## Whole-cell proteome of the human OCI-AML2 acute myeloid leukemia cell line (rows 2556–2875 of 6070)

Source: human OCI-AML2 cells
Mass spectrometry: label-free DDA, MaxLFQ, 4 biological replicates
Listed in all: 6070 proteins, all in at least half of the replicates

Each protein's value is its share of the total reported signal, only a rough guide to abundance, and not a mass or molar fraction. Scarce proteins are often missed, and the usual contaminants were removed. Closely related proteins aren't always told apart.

gene_name	protein	abundance (ppm)
PLOD1	Procollagen-lysine,2-oxoglutarate 5-dioxygenase 1	41
RAB21	Ras-related protein Rab-21	41
MYH14	Myosin-14	41
GMPPB	Mannose-1-phosphate guanylyltransferase catalytic subunit beta	41
DYNLRB1	Dynein light chain roadblock-type 1	41
LSS	Lanosterol synthase	41
TRIP13	Pachytene checkpoint protein 2 homolog	41
INTS4	Integrator complex subunit 4	41
POLD3	DNA polymerase delta subunit 3	41
EVI2B	Protein EVI2B	41
ACAA1	3-ketoacyl-CoA thiolase, peroxisomal	41
ARRB1	Beta-arrestin-1	41
HOMER3	Homer protein homolog 3	41
RALA	Ras-related protein Ral-A	41
PRKRA	Interferon-inducible double-stranded RNA-dependent protein kinase activator A	41
MMAB	Corrinoid adenosyltransferase MMAB	41
LSM7	U6 snRNA-associated Sm-like protein LSm7	41
TMED7/TICAM2	Transmembrane emp24 domain-containing protein 7	41
MBD3	Methyl-CpG-binding domain protein 3	41
CIP2A	Protein CIP2A	40
PBDC1	Protein PBDC1	40
COQ9	Ubiquinone biosynthesis protein COQ9, mitochondrial	40
DUSP23	Dual specificity protein phosphatase 23	40
NELFCD	Negative elongation factor C/D	40
AAMP	Angio-associated migratory cell protein	40
HERC4	Probable E3 ubiquitin-protein ligase HERC4	40
ASPSCR1	Tether containing UBX domain for GLUT4	40
DHX8	ATP-dependent RNA helicase DHX8	40
DHODH	Dihydroorotate dehydrogenase (quinone), mitochondrial	40
OS9	Protein OS-9	40
PRKAA1	5'-AMP-activated protein kinase catalytic subunit alpha-1	40
PDLIM5	PDZ and LIM domain protein 5	40
SLC44A1	Choline transporter-like protein 1	40
DHCR7	7-dehydrocholesterol reductase	40
RMDN1	Regulator of microtubule dynamics protein 1	40
PCF11	Pre-mRNA cleavage complex 2 protein Pcf11	40
GTF2E2	Transcription initiation factor IIE subunit beta	40
ATP6V0A2	V-type proton ATPase 116 kDa subunit a 2	40
KIAA0930	Uncharacterized protein KIAA0930	40
NDUFB7	NADH dehydrogenase [ubiquinone] 1 beta subcomplex subunit 7	40
MEMO1	Protein MEMO1	40
ABLIM1	Actin-binding LIM protein 1	40
IWS1	Protein IWS1 homolog	40
MCU	Calcium uniporter protein, mitochondrial	40
NDUFA7	NADH dehydrogenase [ubiquinone] 1 alpha subcomplex subunit 7	40
FANCD2	Fanconi anemia group D2 protein	40
DDX41	Probable ATP-dependent RNA helicase DDX41	40
TIMM8A	Mitochondrial import inner membrane translocase subunit Tim8 A	40
VPS16	Vacuolar protein sorting-associated protein 16 homolog	40
NDUFS8	NADH dehydrogenase [ubiquinone] iron-sulfur protein 8, mitochondrial	40
ASPH	Aspartyl/asparaginyl beta-hydroxylase	40
RABL6	Rab-like protein 6	40
HMGN4	High mobility group nucleosome-binding domain-containing protein 4	40
CNOT9	CCR4-NOT transcription complex subunit 9	40
YTHDC1	YTH domain-containing protein 1	40
CERT1	Ceramide transfer protein	40
PIGT	GPI-anchor transamidase component PIGT	40
WDR55	WD repeat-containing protein 55	40
GHDC	GH3 domain-containing protein	40
GOPC	Golgi-associated PDZ and coiled-coil motif-containing protein	40
PSMG1	Proteasome assembly chaperone 1	40
MAVS	Mitochondrial antiviral-signaling protein	39
MRPL50	Large ribosomal subunit protein mL50	39
COA4	Cytochrome c oxidase assembly factor 4 homolog, mitochondrial	39
NUP58	Nucleoporin p58/p45	39
AAK1	AP2-associated protein kinase 1	39
BAG5	BAG family molecular chaperone regulator 5	39
ARF6	ADP-ribosylation factor 6	39
VPS13A	Intermembrane lipid transfer protein VPS13A	39
NSA2	Ribosome biogenesis protein NSA2 homolog	39
DCXR	L-xylulose reductase	39
SHC1	SHC-transforming protein 1	39
MRPS18A	Large ribosomal subunit protein mL66	39
TRIP6	Thyroid receptor-interacting protein 6	39
MYG1	MYG1 exonuclease	39
FTO	Alpha-ketoglutarate-dependent dioxygenase FTO	39
PPP2R1B	Serine/threonine-protein phosphatase 2A 65 kDa regulatory subunit A beta isoform	39
EFL1	Elongation factor-like GTPase 1	39
SH3GL1	Endophilin-A2	39
FNBP1	Formin-binding protein 1	39
DOK3	Docking protein 3	39
IFI16	Gamma-interferon-inducible protein 16	39
MRPS16	Small ribosomal subunit protein bS16m	39
TMED3	Transmembrane emp24 domain-containing protein 3	39
AARSD1	Alanyl-tRNA editing protein Aarsd1	39
ZMYM4	Zinc finger MYM-type protein 4	39
CIAO2B	Cytosolic iron-sulfur assembly component 2B	39
BRCC3	Lys-63-specific deubiquitinase BRCC36	39
STRBP	Spermatid perinuclear RNA-binding protein	39
CHAF1A	Chromatin assembly factor 1 subunit A	39
NDUFA2	NADH dehydrogenase [ubiquinone] 1 alpha subcomplex subunit 2	39
MRPS35	Small ribosomal subunit protein mS35	39
SNRPF	Small nuclear ribonucleoprotein F	39
SDCBP	Syntenin-1	39
HELLS	Lymphoid-specific helicase	39
STAT2	Signal transducer and activator of transcription 2	39
NUDCD2	NudC domain-containing protein 2	39
GOLM1	Golgi membrane protein 1	39
HMG20A	High mobility group protein 20A	39
DPM1	Dolichol-phosphate mannosyltransferase subunit 1	39
VPS11	Vacuolar protein sorting-associated protein 11 homolog	39
ARFGAP1	ADP-ribosylation factor GTPase-activating protein 1	39
SYNE1	Nesprin-1	39
PRPF38B	Pre-mRNA-splicing factor 38B	38
TARS2	Threonine--tRNA ligase, mitochondrial	38
PSTPIP2	Proline-serine-threonine phosphatase-interacting protein 2	38
COQ5	2-methoxy-6-polyprenyl-1,4-benzoquinol methylase, mitochondrial	38
TRMT2A	tRNA (uracil-5-)-methyltransferase homolog A	38
UTP4	U3 small nucleolar RNA-associated protein 4 homolog	38
BCAT2	Branched-chain-amino-acid aminotransferase, mitochondrial	38
TRIM21	E3 ubiquitin-protein ligase TRIM21	38
SUPV3L1	ATP-dependent RNA helicase SUPV3L1, mitochondrial	38
CCDC50	Coiled-coil domain-containing protein 50	38
UBE3C	Ubiquitin-protein ligase E3C	38
WDR70	WD repeat-containing protein 70	38
RNMT	mRNA cap guanine-N(7) methyltransferase	38
MAZ	Myc-associated zinc finger protein	38
ZC3H13	Zinc finger CCCH domain-containing protein 13	38
TRIM33	E3 ubiquitin-protein ligase TRIM33	38
MED1	Mediator of RNA polymerase II transcription subunit 1	38
SMAP2	Stromal membrane-associated protein 2	38
RLIG1	RNA ligase 1	38
BIRC6	Dual E2 ubiquitin-conjugating enzyme/E3 ubiquitin-protein ligase BIRC6	38
ADGRE5	Adhesion G protein-coupled receptor E5	38
RHEB	GTP-binding protein Rheb	38
OVCA2	Esterase OVCA2	38
CTBP2	C-terminal-binding protein 2	38
CD70	CD70 antigen	38
TIMM9	Mitochondrial import inner membrane translocase subunit Tim9	38
GCDH	Glutaryl-CoA dehydrogenase, mitochondrial	38
YKT6	Synaptobrevin homolog YKT6	38
ATXN2	Ataxin-2	38
UTP25	U3 small nucleolar RNA-associated protein 25 homolog	38
DHX37	Probable ATP-dependent RNA helicase DHX37	38
ANLN	Anillin	38
ARFIP1	Arfaptin-1	38
ARHGEF18	Rho guanine nucleotide exchange factor 18	38
PTPN23	Tyrosine-protein phosphatase non-receptor type 23	38
FAHD1	Oxaloacetate tautomerase FAHD1, mitochondrial	38
MRPS25	Small ribosomal subunit protein mS25	38
STRN	Striatin	38
ORC2	Origin recognition complex subunit 2	38
OXR1	Oxidation resistance protein 1	38
NOP53	Ribosome biogenesis protein NOP53	37
THOC7	THO complex subunit 7	37
NAA25	N-alpha-acetyltransferase 25, NatB auxiliary subunit	37
TSG101	Tumor susceptibility gene 101 protein	37
VPS18	Vacuolar protein sorting-associated protein 18 homolog	37
LGALS3	Galectin-3	37
LTV1	Protein LTV1 homolog	37
MLKL	Mixed lineage kinase domain-like protein	37
UBXN4	UBX domain-containing protein 4	37
NUBP2	Cytosolic Fe-S cluster assembly factor NUBP2	37
LAIR1	Leukocyte-associated immunoglobulin-like receptor 1	37
EXOSC5	Exosome complex component RRP46	37
USP34	Ubiquitin carboxyl-terminal hydrolase 34	37
IRGQ	Immunity-related GTPase family Q protein	37
WDR75	WD repeat-containing protein 75	37
ARIH1	E3 ubiquitin-protein ligase ARIH1	37
CENPB	Major centromere autoantigen B	37
H2AC11/H2AC14/H2AC12/…	Histone H2A type 1	37
RECQL5	ATP-dependent DNA helicase Q5	37
IFI35	Interferon-induced 35 kDa protein	37
BRD2	Bromodomain-containing protein 2	37
POLR2E	DNA-directed RNA polymerases I, II, and III subunit RPABC1	37
SURF6	Surfeit locus protein 6	37
EIF2D	Eukaryotic translation initiation factor 2D	37
ACOT7	Cytosolic acyl coenzyme A thioester hydrolase	37
NUP37	Nucleoporin Nup37	37
SLC16A1	Monocarboxylate transporter 1	37
POLR2I	DNA-directed RNA polymerase II subunit RPB9	37
PIK3CD	Phosphatidylinositol 4,5-bisphosphate 3-kinase catalytic subunit delta isoform	37
PQBP1	Polyglutamine-binding protein 1	37
RNGTT	mRNA-capping enzyme	37
IGSF1	Immunoglobulin superfamily member 1	37
MTCL2	Microtubule cross-linking factor 2	37
EXOSC3	Exosome complex component RRP40	37
EXOC7	Exocyst complex component 7	36
SEC24A	Protein transport protein Sec24A	36
QRICH1	Transcriptional regulator QRICH1	36
CRIP1	Cysteine-rich protein 1	36
ANAPC1	Anaphase-promoting complex subunit 1	36
YARS2	Tyrosine--tRNA ligase, mitochondrial	36
KCTD12	BTB/POZ domain-containing protein KCTD12	36
CXXC1	CXXC-type zinc finger protein 1	36
MSTO1	Protein misato homolog 1	36
ILVBL	2-hydroxyacyl-CoA lyase 2	36
TERF2	Telomeric repeat-binding factor 2	36
CARS2	Probable cysteine--tRNA ligase, mitochondrial	36
ELP2	Elongator complex protein 2	36
THTPA	Thiamine-triphosphatase	36
KMT2A	Histone-lysine N-methyltransferase 2A	36
GPD1L	Glycerol-3-phosphate dehydrogenase 1-like protein	36
SQSTM1	Sequestosome-1	36
THOC6	THO complex subunit 6	36
SEC11A	Signal peptidase complex catalytic subunit SEC11A	36
GPATCH4	G patch domain-containing protein 4	36
VPS33B	Vacuolar protein sorting-associated protein 33B	36
FOCAD	Focadhesin	36
MRPL45	Large ribosomal subunit protein mL45	36
CERS2	Ceramide synthase 2	36
ASAH1	Acid ceramidase	36
CEBPE	CCAAT/enhancer-binding protein epsilon	36
RAP2B	Ras-related protein Rap-2b	36
TIMMDC1	Complex I assembly factor TIMMDC1, mitochondrial	36
OTUD4	OTU domain-containing protein 4	36
RIOX1	Ribosomal oxygenase 1	36
ARL3	ADP-ribosylation factor-like protein 3	36
USP4	Ubiquitin carboxyl-terminal hydrolase 4	36
PPP4C	Serine/threonine-protein phosphatase 4 catalytic subunit	36
GTPBP1	GTP-binding protein 1	36
TMED5	Transmembrane emp24 domain-containing protein 5	36
PITPNA	Phosphatidylinositol transfer protein alpha isoform	36
SLC19A1	Reduced folate transporter	36
COPS8	COP9 signalosome complex subunit 8	36
MRPS30	Large ribosomal subunit protein mL65	35
DDX52	Probable ATP-dependent RNA helicase DDX52	35
DBR1	Lariat debranching enzyme	35
GTF3C2	General transcription factor 3C polypeptide 2	35
NADK2	NAD kinase 2, mitochondrial	35
TTC4	Tetratricopeptide repeat protein 4	35
NOL11	Nucleolar protein 11	35
ALDH6A1	Methylmalonate-semialdehyde/malonate-semialdehyde dehydrogenase [acylating], mitochondrial	35
NTMT1	N-terminal Xaa-Pro-Lys N-methyltransferase 1	35
PAXX	Protein PAXX	35
S100A10	Protein S100-A10	35
ARPP19	cAMP-regulated phosphoprotein 19	35
IL17RA	Interleukin-17 receptor A	35
PPHLN1	Periphilin-1	35
CCDC88A	Girdin	35
HIRIP3	HIRA-interacting protein 3	35
MRPL53	Large ribosomal subunit protein mL53	35
DOK2	Docking protein 2	35
UAP1	UDP-N-acetylhexosamine pyrophosphorylase	35
ISY1	Pre-mRNA-splicing factor ISY1 homolog	35
COIL	Coilin	35
TDP2	Tyrosyl-DNA phosphodiesterase 2	35
SREK1	Splicing regulatory glutamine/lysine-rich protein 1	35
LSM12	Protein LSM12	35
MRPS18B	Small ribosomal subunit protein mS40	35
UBE2G1	Ubiquitin-conjugating enzyme E2 G1	35
ERCC2	General transcription and DNA repair factor IIH helicase subunit XPD	35
MAIP1	m-AAA protease-interacting protein 1, mitochondrial	35
SLC25A19	Mitochondrial thiamine pyrophosphate carrier	35
VPS36	Vacuolar protein-sorting-associated protein 36	35
TOR1B	Torsin-1B	35
BCAP29	B-cell receptor-associated protein 29	35
CAMK2D	Calcium/calmodulin-dependent protein kinase type II subunit delta	35
PEX19/DCAF8	Peroxisomal biogenesis factor 19	35
DERA	Deoxyribose-phosphate aldolase	35
CD47	Leukocyte surface antigen CD47	35
NUDCD3	NudC domain-containing protein 3	35
TATDN1	Deoxyribonuclease TATDN1	35
GALNT7	N-acetylgalactosaminyltransferase 7	35
MRPL13	Large ribosomal subunit protein uL13m	35
SPTLC2	Serine palmitoyltransferase 2	35
PRKCB	Protein kinase C beta type	35
SNAPIN	SNARE-associated protein Snapin	35
UBE2Z	Ubiquitin-conjugating enzyme E2 Z	35
PPFIA1	Liprin-alpha-1	35
ALDH3A2	Aldehyde dehydrogenase family 3 member A2	35
SNAP29	Synaptosomal-associated protein 29	35
EHMT1	Histone-lysine N-methyltransferase EHMT1	34
NOL10	Nucleolar protein 10	34
MRPL47	Large ribosomal subunit protein uL29m	34
QDPR	Dihydropteridine reductase	34
OARD1	ADP-ribose glycohydrolase OARD1	34
DIABLO	Diablo IAP-binding mitochondrial protein	34
TMX2	Thioredoxin-related transmembrane protein 2	34
CSNK1A1/CSNK1A1L	Casein kinase I isoform alpha	34
EPHX1	Epoxide hydrolase 1	34
USP8	Ubiquitin carboxyl-terminal hydrolase 8	34
STAMBP	STAM-binding protein	34
ZNF512	Zinc finger protein 512	34
ARAP3	Arf-GAP with Rho-GAP domain, ANK repeat and PH domain-containing protein 3	34
KIFBP	KIF-binding protein	34
LCP2	Lymphocyte cytosolic protein 2	34
CYBA	Cytochrome b-245 light chain	34
RTCA	RNA 3'-terminal phosphate cyclase	34
GM2A	Ganglioside GM2 activator	34
HIBADH	3-hydroxyisobutyrate dehydrogenase, mitochondrial	34
RREB1	Ras-responsive element-binding protein 1	34
WIZ	Protein Wiz	34
PLK1	Serine/threonine-protein kinase PLK1	34
BLVRB	Flavin reductase (NADPH)	34
CDC27	Cell division cycle protein 27 homolog	34
MPG	DNA-3-methyladenine glycosylase	34
ISOC1	Isochorismatase domain-containing protein 1	34
SPCS3	Signal peptidase complex subunit 3	34
CTDSPL2	CTD small phosphatase-like protein 2	34
XPC	DNA repair protein complementing XP-C cells	34
AGTRAP	Type-1 angiotensin II receptor-associated protein	34
EMC8	ER membrane protein complex subunit 8	34
ZFP91	E3 ubiquitin-protein ligase ZFP91	34
MRPL11	Large ribosomal subunit protein uL11m	34
MRPL15	Large ribosomal subunit protein uL15m	34
POLE	DNA polymerase epsilon catalytic subunit A	34
SYNE3	Nesprin-3	34
SUZ12	Polycomb protein SUZ12	34
HACD3	Very-long-chain (3R)-3-hydroxyacyl-CoA dehydratase 3	34
NIP7	60S ribosome subunit biogenesis protein NIP7 homolog	34
GDI1	Rab GDP dissociation inhibitor alpha	34
ASF1A	Histone chaperone ASF1A	33
SLC29A1	Equilibrative nucleoside transporter 1	33
TCF25	Ribosome quality control complex subunit TCF25	33
ZNF622	Cytoplasmic 60S subunit biogenesis factor ZNF622	33
NIPSNAP3A	Protein NipSnap homolog 3A	33
POLRMT	DNA-directed RNA polymerase, mitochondrial	33
ABRAXAS2	BRISC complex subunit Abraxas 2	33
BUD31	Protein BUD31 homolog	33
SRA1	Steroid receptor RNA activator 1	33
PEA15	Astrocytic phosphoprotein PEA-15	33
CREBBP	CREB-binding protein	33
CDC42BPA	Serine/threonine-protein kinase MRCK alpha	33
CDK2	Cyclin-dependent kinase 2	33
MYO9B	Unconventional myosin-IXb	33
RP2	Protein XRP2	33
EEFSEC	Selenocysteine-specific elongation factor	33
DHPS	Deoxyhypusine synthase	33
PEX14	Peroxisomal membrane protein PEX14	33